## N-PAC Cytokine-like nuclear factor n-pac, isoform CRA_a in Homo sapiens

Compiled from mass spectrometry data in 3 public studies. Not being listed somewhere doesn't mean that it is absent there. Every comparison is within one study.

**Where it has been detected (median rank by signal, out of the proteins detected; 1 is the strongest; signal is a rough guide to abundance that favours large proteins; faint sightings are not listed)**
  T24 cells | no. 2200 of 5700 (1 study)
  craniopharyngioma | no. 2400 of 5300 (1 study)
  coronary artery smooth muscle cells | no. 2600 of 4000 (1 study)